Mus musculus Il12rb2, Interleukin-12 receptor subunit beta-2

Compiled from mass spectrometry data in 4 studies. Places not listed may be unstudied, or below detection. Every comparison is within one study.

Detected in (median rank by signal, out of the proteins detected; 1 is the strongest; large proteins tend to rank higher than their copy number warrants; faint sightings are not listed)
Th2 cells  no. 4500 of 7200 (1 study)

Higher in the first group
CD3/CD28 activation for 24 h vs non-stimulated, empty vector — primary CD4+ T cells from mice transduced with an empty vector — 1.8-fold (n=4)
CD3/CD28 activation for 48 h vs non-stimulated, empty vector — primary CD4+ T cells from mice transduced with an empty vector — 4.5-fold (n=4)
SGC-0946 vs DMSO — mouse CD8 T cells activated and expanded in culture for 8 days — 2.4-fold (n=4)

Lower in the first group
cycloheximide vs none, during 4.5 h anti-CD3 restimulation, Usp30 knockout — in vitro activated cytotoxic T lymphocytes from mouse, maintained in IL-2 — quantified only in KO TCR 4.5 h (n=4)